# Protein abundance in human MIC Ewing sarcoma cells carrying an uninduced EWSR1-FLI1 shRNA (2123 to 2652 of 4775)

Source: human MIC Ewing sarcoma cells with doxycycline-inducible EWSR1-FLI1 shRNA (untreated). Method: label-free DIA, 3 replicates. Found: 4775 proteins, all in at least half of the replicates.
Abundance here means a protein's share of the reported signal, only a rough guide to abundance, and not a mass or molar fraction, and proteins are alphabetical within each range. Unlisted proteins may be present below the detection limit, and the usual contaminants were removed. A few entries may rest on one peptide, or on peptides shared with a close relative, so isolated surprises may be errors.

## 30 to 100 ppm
• Alanine--tRNA ligase, mitochondrial (AARS2)
• Alanyl-tRNA editing protein Aarsd1 (AARSD1)
• L-aminoadipate-semialdehyde dehydrogenase-phosphopantetheinyl transferase (AASDHPPT)
• Protein AATF (AATF)
• Isobutyryl-CoA dehydrogenase, mitochondrial (ACAD8)
• Peroxisomal acyl-coenzyme A oxidase 1 (ACOX1)
• Fatty acid CoA ligase Acsl3 (ACSL3)
• Actin-related protein 10 (ACTR10)
• Beta-centractin (ACTR1B)
• Disintegrin and metalloproteinase domain-containing protein 15 (ADAM15)
• Acireductone dioxygenase (ADI1)
• Adipose-secreted signaling protein (ADISSP)
• Protein argonaute-2 (AGO2)
• Type-1 angiotensin II receptor-associated protein (AGTRAP)
• Protein ELYS (AHCTF1)
• Protein AHNAK2 (AHNAK2)
• Axin interactor, dorsalization-associated protein (AIDA)
• Adenylate kinase isoenzyme 5 (AK5)
• Aldo-keto reductase family 1 member B10 (AKR1B10)
• Methylmalonate-semialdehyde/malonate-semialdehyde dehydrogenase [acylating], mitochondrial (ALDH6A1)
• Anaphase-promoting complex subunit 1 (ANAPC1)
• Ankyrin-3 (ANK3)
• Ankyrin repeat and LEM domain-containing protein 2 (ANKLE2)
• Ankyrin repeat domain-containing protein 11 (ANKRD11)
• Anillin (ANLN)
• Annexin A4 (ANXA4)
• ADP-ribosylation factor GTPase-activating protein 1 (ARFGAP1)
• Rho guanine nucleotide exchange factor 7 (ARHGEF7)
• ADP-ribosylation factor-like protein 1 (ARL1)
• ADP-ribosylation factor-like protein 2 (ARL2)
• ADP-ribosylation factor-like protein 6-interacting protein 1 (ARL6IP1)
• ADP-ribosylation factor-like protein 6-interacting protein 4 (ARL6IP4)
• PRA1 family protein 3 (ARL6IP5)
• ADP-ribosylation factor-like protein 8A (ARL8A)
• Armadillo repeat-containing protein 1 (ARMC1)
• Armadillo repeat-containing X-linked protein 3 (ARMCX3)
• Damage-control phosphatase ARMT1 (ARMT1)
• Actin-related protein 2/3 complex subunit 5-like protein (ARPC5L)
• Outer mitochondrial transmembrane helix translocase (ATAD1)
• Atlastin-2 (ATL2)
• Phospholipid-transporting ATPase IG (ATP11C)
• Endoplasmic reticulum transmembrane helix translocase (ATP13A1)
• ATP synthase F(0) complex subunit f, mitochondrial (ATP5MF)
• ATP synthase F(0) complex subunit k, mitochondrial (ATP5MK)
• Renin receptor (ATP6AP2)
• V-type proton ATPase 116 kDa subunit a 1 (ATP6V0A1)
• V-type proton ATPase subunit d 1 (ATP6V0D1)
• V-type proton ATPase subunit D (ATP6V1D)
• Branched-chain-amino-acid aminotransferase, cytosolic (BCAT1)
• Mitochondrial chaperone BCS1 (BCS1L)
• BH3-interacting domain death agonist (BID)
• Flavin reductase (NADPH) (BLVRB)
• Vesicle transport protein SEC20 (BNIP1)
• Nucleosome-remodeling factor subunit BPTF (BPTF)
• Bromodomain-containing protein 4 (BRD4)
• BRI3-binding protein (BRI3BP)
• BRO1 domain-containing protein BROX (BROX)
• TATA-binding protein-associated factor 172 (BTAF1)
• Ester hydrolase C11orf54 (C11orf54)
• C2 domain-containing protein 5 (C2CD5)
• UPF0598 protein C8orf82 (C8orf82)
• Cell adhesion molecule 4 (CADM4)
• Caspase-7 (CASP7)
• 3-oxoacyl-[acyl-carrier-protein] reductase (CBR4)
• Coiled-coil domain-containing protein 124 (CCDC124)
• Coiled-coil domain-containing protein 22 (CCDC22)
• Cyclin-Y (CCNY)
• CD109 antigen (CD109)
• Cell division cycle protein 27 homolog (CDC27)
• Cyclin-dependent kinase 16 (CDK16)
• Cyclin-dependent kinase 5 (CDK5)
• Cyclin-dependent kinase 9 (CDK9)
• CCAAT/enhancer-binding protein beta (CEBPB)
• Centromere protein F (CENPF)
• Chromosome alignment-maintaining phosphoprotein 1 (CHAMP1)
• Charged multivesicular body protein 4a (CHMP4A)
• Charged multivesicular body protein 7 (CHMP7)
• CDGSH iron-sulfur domain-containing protein 1 (CISD1)
• Creatine kinase M-type (CKM)
• Chloride channel CLIC-like protein 1 (CLCC1)
• Methylosome subunit pICln (CLNS1A)
• Mitochondrial disaggregase (CLPB)
• CCR4-NOT transcription complex subunit 3 (CNOT3)
• Protein canopy homolog 2 (CNPY2)
• Conserved oligomeric Golgi complex subunit 7 (COG7)
• Collagen alpha-3(VI) chain (COL6A3)
• COMM domain-containing protein 1 (COMMD1)
• Coatomer subunit gamma-2 (COPG2)
• COP9 signalosome complex subunit 5 (COPS5)
• COP9 signalosome complex subunit 6 (COPS6)
• COP9 signalosome complex subunit 7b (COPS7B)
• Cytochrome c oxidase subunit 6C (COX6C)
• Copine-1 (CPNE1)
• Oxygen-dependent coproporphyrinogen-III oxidase, mitochondrial (CPOX)
• Carnitine O-palmitoyltransferase 1, liver isoform (CPT1A)
• Rootletin (CROCC)
• Cartilage-associated protein (CRTAP)
• Casein kinase II subunit alpha (CSNK2A1)
• CTD small phosphatase-like protein 2 (CTDSPL2)
• RNA polymerase-associated protein CTR9 homolog (CTR9)
• Lysosomal protective protein (CTSA)
• Pre-mRNA-splicing factor CWC25 homolog (CWC25)
• CWF19-like protein 1 (CWF19L1)
• Cytoplasmic FMR1-interacting protein 2 (CYFIP2)
• Lanosterol 14-alpha demethylase (CYP51A1)
• Aspartate--tRNA ligase, mitochondrial (DARS2)
• Lipoamide acyltransferase component of branched-chain alpha-keto acid dehydrogenase complex, mitochondrial (DBT)
• DDB1- and CUL4-associated factor 7 (DCAF7)
• Deoxycytidine kinase (DCK)
• m7GpppX diphosphatase (DCPS)
• Putative hydrolase DDAH2 (DDAH2)
• Protein DDI1 homolog 2 (DDI2)
• Probable ATP-dependent RNA helicase DDX20 (DDX20)
• ATP-dependent RNA helicase DDX3Y (DDX3Y)
• ATP-dependent RNA helicase DDX54 (DDX54)
• Probable ATP-dependent RNA helicase DDX56 (DDX56)
• Deoxyribose-phosphate aldolase (DERA)
• Dihydrofolate reductase (DHFR)
• Probable ATP-dependent RNA helicase DHX34 (DHX34)
• Pre-mRNA-splicing factor ATP-dependent RNA helicase PRP16 (DHX38)
• Dimethyladenosine transferase (DIMT1)
• Dynein axonemal heavy chain 5 (DNAH5)
• DnaJ homolog subfamily A member 3, mitochondrial (DNAJA3)
• DnaJ homolog subfamily C member 10 (DNAJC10)
• Deoxynucleotidyltransferase terminal-interacting protein 2 (DNTTIP2)
• Dedicator of cytokinesis protein 1 (DOCK1)
• Dedicator of cytokinesis protein 7 (DOCK7)
• Zinc finger protein ubi-d4 (DPF2)
• Dolichol-phosphate mannosyltransferase subunit 1 (DPM1)
• Dipeptidyl peptidase 9 (DPP9)
• Dr1-associated corepressor (DRAP1)
• tRNA-dihydrouridine(47) synthase [NAD(P)(+)]-like (DUS3L)
• Early endosome antigen 1 (EEA1)
• Selenocysteine-specific elongation factor (EEFSEC)
• EF-hand domain-containing protein D2 (EFHD2)
• Elongation factor-like GTPase 1 (EFL1)
• Translation initiation factor eIF2B subunit alpha (EIF2B1)
• Translation initiation factor eIF2B subunit beta (EIF2B2)
• Eukaryotic translation initiation factor 3 subunit C (EIF3C)
• Elongin-B (ELOB)
• EPM2A-interacting protein 1 (EPM2AIP1)
• ETS domain-containing transcription factor ERF (ERF)
• Erlin-1 (ERLIN1)
• ERO1-like protein alpha (ERO1A)
• Extended synaptotagmin-2 (ESYT2)
• Exosome complex component RRP42 (EXOSC7)
• Exosome complex component RRP43 (EXOSC8)
• Acyl-CoA 6-desaturase (FADS2)
• Protein FAM91A1 (FAM91A1)
• Fibrillin-1 (FBN1)
• Ferrochelatase, mitochondrial (FECH)
• Fermitin family homolog 2 (FERMT2)
• Peptidyl-prolyl cis-trans isomerase FKBP2 (FKBP2)
• FAD synthase (FLAD1)
• Fragile X messenger ribonucleoprotein 1 (FMR1)
• Formin-binding protein 1-like (FNBP1L)
• Protein FRG1 (FRG1)
• Frataxin, mitochondrial (FXN)
• Galactose mutarotase (GALM)
• Polypeptide N-acetylgalactosaminyltransferase 2 (GALNT2)
• Guanidinoacetate N-methyltransferase (GAMT)
• Glyceraldehyde-3-phosphate dehydrogenase, testis-specific (GAPDHS)
• Lysosomal acid glucosylceramidase (GBA1)
• Intron Large complex component GCFC2 (GCFC2)
• Golgi to ER traffic protein 4 homolog (GET4)
• ADP-ribosylation factor-binding protein GGA2 (GGA2)
• Glutamine synthetase (GLUL)
• Cytokine-like nuclear factor N-PAC (GLYR1)
• GDP-mannose 4,6 dehydratase (GMDS)
• Mannose-1-phosphate guanylyltransferase regulatory subunit alpha (GMPPA)
• Guanine nucleotide-binding protein subunit alpha-11 (GNA11)
• Guanine nucleotide-binding protein G(i) subunit alpha-1 (GNAI1)
• Guanine nucleotide-binding protein subunit beta-4 (GNB4)
• Guanine nucleotide-binding protein G(I)/G(S)/G(O) subunit gamma-5 (GNG5)
• Glucosamine-6-phosphate deaminase 2 (GNPDA2)
• Glucosamine 6-phosphate N-acetyltransferase (GNPNAT1)
• N-acetylglucosamine-6-sulfatase (GNS)
• Golgin subfamily A member 2 (GOLGA2)
• Glycerol-3-phosphate acyltransferase 1, mitochondrial (GPAM)
• Glutathione peroxidase 7 (GPX7)
• Probable glutathione peroxidase 8 (GPX8)
• GRIP1-associated protein 1 (GRIPAP1)
• Beta-adrenergic receptor kinase 1 (GRK2)
• Glycogen synthase kinase-3 beta (GSK3B)
• Transcription initiation factor IIB (GTF2B)
• General transcription factor IIF subunit 1 (GTF2F1)
• GDH/6PGL endoplasmic bifunctional protein (H6PD)
• Heme-binding protein 1 (HEBP1)
• E3 ubiquitin-protein ligase HECTD1 (HECTD1)
• E3 ubiquitin-protein ligase HECTD3 (HECTD3)
• Beta-hexosaminidase subunit alpha (HEXA)
• Protein HGH1 homolog (HGH1)
• 3-hydroxyisobutyrate dehydrogenase, mitochondrial (HIBADH)
• Hexokinase HKDC1 (HKDC1)
• Heme oxygenase 2 (HMOX2)
• Histamine N-methyltransferase (HNMT)
• Protein Hook homolog 1 (HOOK1)
• 4-hydroxyphenylpyruvate dioxygenase-like protein (HPDL)
• Inactive hydroxysteroid dehydrogenase-like protein 1 (HSDL1)
• Heat shock 70 kDa protein 6 (HSPA6)
• Isocitrate dehydrogenase [NAD] subunit gamma, mitochondrial (IDH3G)
• Intraflagellar transport protein 88 homolog (IFT88)
• Integrin-linked kinase-associated serine/threonine phosphatase 2C (ILKAP)
• Inosine-5'-monophosphate dehydrogenase 1 (IMPDH1)
• Integrator complex subunit 13 (INTS13)
• Integrator complex subunit 3 (INTS3)
• Importin-8 (IPO8)
• Probable E3 ubiquitin-protein ligase IRF2BPL (IRF2BPL)
• Isochorismatase domain-containing protein 1 (ISOC1)
• Inositol 1,4,5-trisphosphate-gated calcium channel ITPR2 (ITPR2)
• Intersectin-1 (ITSN1)
• Bifunctional arginine demethylase and lysyl-hydroxylase JMJD6 (JMJD6)
• Jupiter microtubule associated homolog 2 (JPT2)
• Kinesin-like protein KIF1B (KIF1B)
• Kinesin-like protein KIF2C (KIF2C)
• KRR1 small subunit processome component homolog (KRR1)
• Endoribonuclease LACTB2 (LACTB2)
• Laminin subunit beta-2 (LAMB2)
• LanC-like protein 2 (LANCL2)
• Leucine carboxyl methyltransferase 1 (LCMT1)
• L-lactate dehydrogenase A-like 6A (LDHAL6A)
• Galectin-3-binding protein (LGALS3BP)
• VIP36-like protein (LMAN2L)
• Alpha-2-macroglobulin receptor-associated protein (LRPAP1)
• Leucine-rich repeat-containing protein 41 (LRRC41)
• Leucine-rich repeat and WD repeat-containing protein 1 (LRWD1)
• Limbic system-associated membrane protein (LSAMP)
• U6 snRNA-associated Sm-like protein LSm2 (LSM2)
• Protein LTV1 homolog (LTV1)
• Acyl-protein thioesterase 1 (LYPLA1)
• ADP-ribose glycohydrolase MACROD1 (MACROD1)
• Protein MAK16 homolog (MAK16)
• Dual specificity mitogen-activated protein kinase kinase 6 (MAP2K6)
• MAP7 domain-containing protein 1 (MAP7D1)
• C-Jun-amino-terminal kinase-interacting protein 3 (MAPK8IP3)
• Membrane-bound acylglycerophosphatidylinositol O-acyltransferase MBOAT7 (MBOAT7)
• Methylcrotonoyl-CoA carboxylase beta chain, mitochondrial (MCCC2)
• NADP-dependent malic enzyme (ME1)
• tRNA (guanine-N(7)-)-methyltransferase (METTL1)
• N(6)-adenosine-methyltransferase catalytic subunit METTL3 (METTL3)
• Melanoma inhibitory activity protein 2 (MIA2)
• Transport and Golgi organization protein 1 homolog (MIA3)
• MMS19 nucleotide excision repair protein homolog (MMS19)
• Mortality factor 4-like protein 1 (MORF4L1)
• Methylthioribose-1-phosphate isomerase (MRI1)
• Large ribosomal subunit protein uL1m (MRPL1)
• Large ribosomal subunit protein uL10m (MRPL10)
• Large ribosomal subunit protein uL14m (MRPL14)
• Large ribosomal subunit protein uL15m (MRPL15)
• Large ribosomal subunit protein bL19m (MRPL19)
• Large ribosomal subunit protein uL2m (MRPL2)
• Large ribosomal subunit protein uL24m (MRPL24)
• Large ribosomal subunit protein mL37 (MRPL37)
• Large ribosomal subunit protein mL38 (MRPL38)
• Large ribosomal subunit protein uL4m (MRPL4)
• Large ribosomal subunit protein mL44 (MRPL44)
• Small ribosomal subunit protein bS16m (MRPS16)
• Small ribosomal subunit protein mS40 (MRPS18B)
• Small ribosomal subunit protein mS27 (MRPS27)
• Small ribosomal subunit protein uS9m (MRPS9)
• Protein misato homolog 1 (MSTO1)
• Metaxin-2 (MTX2)
• Diphosphomevalonate decarboxylase (MVD)
• Myeloid-derived growth factor (MYDGF)
• Myosin-11 (MYH11)
• Myosin light polypeptide 6 (MYL6)
• Unconventional myosin-XVIIIa (MYO18A)
• Unconventional myosin-Vc (MYO5C)
• N-alpha-acetyltransferase 10 (NAA10)
• Gamma-soluble NSF attachment protein (NAPG)
• Nibrin (NBN)
• Nuclear cap-binding protein subunit 3 (NCBP3)
• Nucleoporin NDC1 (NDC1)
• NADH dehydrogenase [ubiquinone] 1 alpha subcomplex subunit 13 (NDUFA13)
• NADH dehydrogenase [ubiquinone] 1 beta subcomplex subunit 10 (NDUFB10)
• NADH dehydrogenase [ubiquinone] 1 beta subcomplex subunit 4 (NDUFB4)
• NADH dehydrogenase [ubiquinone] 1 beta subcomplex subunit 5, mitochondrial (NDUFB5)
• NADH dehydrogenase [ubiquinone] iron-sulfur protein 7, mitochondrial (NDUFS7)
• NADH dehydrogenase [ubiquinone] flavoprotein 1, mitochondrial (NDUFV1)
• NADH dehydrogenase [ubiquinone] flavoprotein 2, mitochondrial (NDUFV2)
• Adaptin ear-binding coat-associated protein 2 (NECAP2)
• Negative elongation factor A (NELFA)
• Negative elongation factor C/D (NELFCD)
• Ribosome quality control complex subunit NEMF (NEMF)
• Neurofibromin (NF1)
• Protein Niban 2 (NIBAN2)
• 60S ribosome subunit biogenesis protein NIP7 homolog (NIP7)
• NF-kappa-B-repressing factor (NKRF)
• RNA-binding protein NOB1 (NOB1)
• Nucleolar complex protein 3 homolog (NOC3L)
• Nucleolar complex protein 4 homolog (NOC4L)
• Nucleolar protein 10 (NOL10)
• Nucleolar protein 14 (NOP14)
• Protein NPAT (NPAT)
• Nucleoplasmin-3 (NPM3)
• Ribosyldihydronicotinamide dehydrogenase [quinone] (NQO2)
• Non-structural maintenance of chromosomes element 3 homolog (NSMCE3)
• Cytosolic purine 5'-nucleotidase (NT5C2)
• 5'-nucleotidase domain-containing protein 2 (NT5DC2)
• Cancer-related nucleoside-triphosphatase (NTPCR)
• NudC domain-containing protein 3 (NUDCD3)
• Bis(5'-nucleosyl)-tetraphosphatase [asymmetrical] (NUDT2)
• Kinetochore protein Nuf2 (NUF2)
• Nucleoporin NUP188 (NUP188)
• Nuclear pore membrane glycoprotein 210 (NUP210)
• Nuclear transport factor 2 (NUTF2)
• 2'-5'-oligoadenylate synthase 2 (OAS2)
• Oxysterol-binding protein 2 (OSBP2)
• Oxysterol-binding protein-related protein 8 (OSBPL8)
• Oxysterol-binding protein-related protein 9 (OSBPL9)
• Oxidation resistance protein 1 (OXR1)
• Prolyl 3-hydroxylase 1 (P3H1)
• Polyadenylate-binding protein 4 (PABPC4)
• RNA polymerase II-associated factor 1 homolog (PAF1)
• Serine/threonine-protein kinase PAK 1 (PAK1)
• Protein PBDC1 (PBDC1)
• Propionyl-CoA carboxylase alpha chain, mitochondrial (PCCA)
• PCI domain-containing protein 2 (PCID2)
• mRNA (2'-O-methyladenosine-N(6)-)-methyltransferase (PCIF1)
• Programmed cell death protein 5 (PDCD5)
• 2',5'-phosphodiesterase 12 (PDE12)
• cGMP-inhibited 3',5'-cyclic phosphodiesterase 3A (PDE3A)
• Protein disulfide-isomerase A5 (PDIA5)
• Chronophin (PDXP)
• Retrotransposon-derived protein PEG10 (PEG10)
• Peroxisomal targeting signal 1 receptor (PEX5)
• Polyhomeotic-like protein 2 (PHC2)
• Phosphatidylinositol 4-kinase alpha (PI4KA)
• Phosphatidylinositol 5-phosphate 4-kinase type-2 beta (PIP4K2B)
• Putative phospholipase B-like 2 (PLBD2)
• Pleckstrin homology domain-containing family G member 3 (PLEKHG3)
• Serine/threonine-protein kinase PLK1 (PLK1)
• Proteolipid protein 2 (PLP2)
• Plexin-B2 (PLXNB2)
• DNA polymerase alpha subunit B (POLA2)
• DNA polymerase delta subunit 3 (POLD3)
• DNA polymerase epsilon catalytic subunit A (POLE)
• DNA polymerase epsilon subunit 3 (POLE3)
• DNA-directed RNA polymerase I subunit RPA34 (POLR1G)
• DNA-directed RNA polymerase II subunit RPB3 (POLR2C)
• DNA-directed RNA polymerase III subunit RPC1 (POLR3A)
• DNA-directed RNA polymerase, mitochondrial (POLRMT)
• Suppressor of SWI4 1 homolog (PPAN)
• Liprin-beta-1 (PPFIBP1)
• Peptidyl-prolyl cis-trans isomerase H (PPIH)
• Serine/threonine-protein phosphatase 1 regulatory subunit 10 (PPP1R10)
• Serine/threonine-protein phosphatase 2A catalytic subunit alpha isoform (PPP2CA)
• Serine/threonine-protein phosphatase 2A 56 kDa regulatory subunit epsilon isoform (PPP2R5E)
• Calcineurin subunit B type 1 (PPP3R1)
• Serine/threonine-protein phosphatase 4 regulatory subunit 1 (PPP4R1)
• Peroxisome proliferator-activated receptor gamma coactivator-related protein 1 (PPRC1)
• Protein regulator of cytokinesis 1 (PRC1)
• Interferon-inducible double-stranded RNA-dependent protein kinase activator A (PRKRA)
• Phosphoribosyl pyrophosphate synthase-associated protein 1 (PRPSAP1)
• Phosphoribosyl pyrophosphate synthase-associated protein 2 (PRPSAP2)
• Peroxiredoxin-like 2A (PRXL2A)
• Prosaposin (PSAP)
• Proteasome activator complex subunit 4 (PSME4)
• Proteasome assembly chaperone 2 (PSMG2)
• Prostaglandin F2 receptor negative regulator (PTGFRN)
• Prostacyclin synthase (PTGIS)
• Peptidyl-tRNA hydrolase 2, mitochondrial (PTRH2)
• Transcriptional regulator protein Pur-beta (PURB)
• Peroxidasin homolog (PXDN)
• Queuine tRNA-ribosyltransferase catalytic subunit 1 (QTRT1)
• Ras-related protein Rab-43 (RAB43)
• Ras-related protein Rab-5A (RAB5A)
• Ras-related protein Rab-5B (RAB5B)
• Rab GTPase-binding effector protein 1 (RABEP1)
• Geranylgeranyl transferase type-2 subunit beta (RABGGTB)
• Ras-related protein Ral-A (RALA)
• Ras-associated and pleckstrin homology domains-containing protein 1 (RAPH1)
• Retinoblastoma-associated protein (RB1)
• E3 ubiquitin-protein ligase RBBP6 (RBBP6)
• RNA-binding protein 15 (RBM15)
• Probable RNA-binding protein 19 (RBM19)
• Pre-mRNA-splicing factor RBM22 (RBM22)
• RNA-binding protein 26 (RBM26)
• RNA-binding protein 34 (RBM34)
• RalBP1-associated Eps domain-containing protein 1 (REPS1)
• GTP-binding protein Rheb (RHEB)
• E3 ubiquitin-protein ligase RING1 (RING1)
• Serine/threonine-protein kinase RIO2 (RIOK2)
• Ribonuclease H2 subunit A (RNASEH2A)
• E3 ubiquitin-protein ligase RNF114 (RNF114)
• Small ribosomal subunit protein eS26 (RPS26)
• Small ribosomal subunit protein eS28 (RPS28)
• Small ribosomal subunit protein uS14 (RPS29)
• Regulatory-associated protein of mTOR (RPTOR)
• RNA polymerase-associated protein RTF1 homolog (RTF1)
• Replication termination factor 2 (RTF2)
• Reticulon-1 (RTN1)
• Scaffold attachment factor B2 (SAFB2)
• Serine--tRNA ligase, mitochondrial (SARS2)
• Ribosome maturation protein SBDS (SBDS)
• SR-related and CTD-associated factor 8 (SCAF8)
• Signal peptidase complex catalytic subunit SEC11A (SEC11A)
• Septin-6 (SEPTIN6)
• Actin-histidine N-methyltransferase (SETD3)
• Sigma non-opioid intracellular receptor 1 (SIGMAR1)
• Signal-induced proliferation-associated protein 1 (SIPA1)
• Superkiller complex protein 3 (SKIC3)
• Mitochondrial dicarboxylate carrier (SLC25A10)
• Electrogenic aspartate/glutamate antiporter SLC25A12, mitochondrial (SLC25A12)
• Solute carrier family 41 member 3 (SLC41A3)
• Kanadaptin (SLC4A1AP)
• Sodium-dependent multivitamin transporter (SLC5A6)
• Survival motor neuron protein (SMN1)
• Sorting nexin-12 (SNX12)
• Sorting nexin-17 (SNX17)
• Sorting nexin-27 (SNX27)
• Superoxide dismutase [Cu-Zn] (SOD1)
• Sortilin-related receptor (SORL1)
• Msx2-interacting protein (SPEN)
• Serine palmitoyltransferase 1 (SPTLC1)
• Translocon-associated protein subunit gamma (SSR3)
• STAM-binding protein (STAMBP)
• Signal transducer and activator of transcription 6 (STAT6)
• STE20/SPS1-related proline-alanine-rich protein kinase (STK39)
• Stathmin-2 (STMN2)
• Stomatin (STOM)
• Striatin-3 (STRN3)
• Striatin-4 (STRN4)
• E3 ubiquitin-protein ligase CHIP (STUB1)
• Syntaxin-binding protein 2 (STXBP2)
• Suppressor of fused homolog (SUFU)
• Inactive C-alpha-formylglycine-generating enzyme 2 (SUMF2)
• Small ubiquitin-related modifier 1 (SUMO1)
• SUN domain-containing protein 1 (SUN1)
• ATP-dependent RNA helicase SUPV3L1, mitochondrial (SUPV3L1)
• Switch-associated protein 70 (SWAP70)
• Synaptojanin-2-binding protein (SYNJ2BP)
• Translational activator of cytochrome c oxidase 1 (TACO1)
• Transcription initiation factor TFIID subunit 1 (TAF1)
• Transcription initiation factor TFIID subunit 6 (TAF6)
• Protein TASOR (TASOR)
• TBC1 domain family member 15 (TBC1D15)
• TBC1 domain family member 5 (TBC1D5)
• Tubulin-specific chaperone E (TBCE)
• Transducin beta-like protein 2 (TBL2)
• Transcription factor 20 (TCF20)
• TGF-beta receptor type-1 (TGFBR1)
• Thy-1 membrane glycoprotein (THY1)
• Thymocyte nuclear protein 1 (THYN1)
• Nucleolysin TIAR (TIAL1)
• Protein timeless homolog (TIMELESS)
• Protein mono-ADP-ribosyltransferase TIPARP (TIPARP)
• Toll-like receptor 2 (TLR2)
• Transmembrane emp24 domain-containing protein 4 (TMED4)
• Cell cycle control protein 50A (TMEM30A)
• Transmembrane protein 70, mitochondrial (TMEM70)
• Tropomodulin-3 (TMOD3)
• Target of EGR1 protein 1 (TOE1)
• Mitochondrial import receptor subunit TOM20 homolog (TOMM20)
• Mitochondrial import receptor subunit TOM5 homolog (TOMM5)
• Tropomyosin alpha-1 chain (TPM1)
• Tripartite motif-containing protein 5 (TRIM5)
• tRNA (guanine(26)-N(2))-dimethyltransferase (TRMT1)
• tRNA (guanine(27)-N(2))-dimethyltransferase (TRMT1L)
• Tumor susceptibility gene 101 protein (TSG101)
• Translocator protein (TSPO)
• Thiosulfate sulfurtransferase (TST)
• Tetratricopeptide repeat protein 1 (TTC1)
• Ubiquitin-like modifier-activating enzyme 5 (UBA5)
• Ubiquitin-conjugating enzyme E2 S (UBE2S)
• Ubiquitin-conjugating enzyme E2 T (UBE2T)
• Ubiquitin-protein ligase E3C (UBE3C)
• Ubiquitin-like domain-containing CTD phosphatase 1 (UBLCP1)
• Ubiquilin-2 (UBQLN2)
• UBX domain-containing protein 6 (UBXN6)
• Ufm1-specific protease 2 (UFSP2)
• Uracil-DNA glycosylase (UNG)
• Cytochrome b-c1 complex subunit 9 (UQCR10)
• Cytochrome b-c1 complex subunit 8 (UQCRQ)
• Ubiquitin carboxyl-terminal hydrolase 19 (USP19)
• Ubiquitin carboxyl-terminal hydrolase 47 (USP47)
• Ubiquitin carboxyl-terminal hydrolase 48 (USP48)
• U3 small nucleolar RNA-associated protein 14 homolog A (UTP14A)
• U3 small nucleolar RNA-associated protein 15 homolog (UTP15)
• U3 small nucleolar RNA-associated protein 18 homolog (UTP18)
• Vesicle-associated membrane protein 3 (VAMP3)
• von Hippel-Lindau disease tumor suppressor (VHL)
• Villin-1 (VIL1)
• Vacuolar protein sorting-associated protein 16 homolog (VPS16)
• Vacuolar protein sorting-associated protein 26B (VPS26B)
• Vacuolar protein sorting-associated protein 45 (VPS45)
• Vacuolar protein sorting-associated protein 4B (VPS4B)
• Vacuolar protein sorting-associated protein 51 homolog (VPS51)
• WASH complex subunit 4 (WASHC4)
• WD repeat-containing protein 11 (WDR11)
• WD repeat-containing protein 26 (WDR26)
• WD repeat-containing protein 44 (WDR44)
• WD repeat-containing protein 74 (WDR74)
• DNA repair protein XRCC1 (XRCC1)
• Tyrosine--tRNA ligase, mitochondrial (YARS2)
• YTH domain-containing protein 1 (YTHDC1)
• 3'-5' RNA helicase YTHDC2 (YTHDC2)
• Zinc finger CCCH-type antiviral protein 1-like (ZC3HAV1L)
• Zinc finger CCHC domain-containing protein 3 (ZCCHC3)
• Zinc finger protein ZPR1 (ZPR1)
• Zinc finger Ran-binding domain-containing protein 2 (ZRANB2)

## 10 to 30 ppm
• Armadillo repeat-containing protein 8 (ARMC8)
• CCR4-NOT transcription complex subunit 9 (CNOT9)
• DDB1- and CUL4-associated factor 13 (DCAF13)
• ELKS/Rab6-interacting/CAST family member 1 (ERC1)
• 3'-5' exoribonuclease 1 (ERI1)
• Forkhead box protein K1 (FOXK1)
• Glutathione peroxidase 1 (GPX1)
• General transcription factor 3C polypeptide 1 (GTF3C1)
• Abasic site processing protein HMCES (HMCES)
• Tyrosine-protein kinase JAK1 (JAK1)
• Tumor necrosis factor receptor superfamily member 16 (NGFR)
• Nitric oxide synthase-interacting protein (NOSIP)
• Serine/threonine-protein kinase PAK 4 (PAK4)
• Platelet endothelial cell adhesion molecule (PECAM1)
• Protein pelota homolog (PELO)
• Paraneoplastic antigen Ma2 (PNMA2)
• cAMP-dependent protein kinase type II-beta regulatory subunit (PRKAR2B)
• Ribonuclease P protein subunit p30 (RPP30)
• Remodeling and spacing factor 1 (RSF1)
• RUN and FYVE domain-containing protein 1 (RUFY1)
• NAD(+) hydrolase SARM1 (SARM1)
• Sphingomyelin phosphodiesterase 4 (SMPD4)
• Synapsin-1 (SYN1)
• tRNA (uracil-5-)-methyltransferase homolog A (TRMT2A)
• Thioredoxin-like protein 4A (TXNL4A)
• U3 small nucleolar RNA-associated protein 6 homolog (UTP6)
• WD repeat domain phosphoinositide-interacting protein 4 (WDR45)
• Zinc finger MYM-type protein 4 (ZMYM4)
• Zinc finger protein 280C (ZNF280C)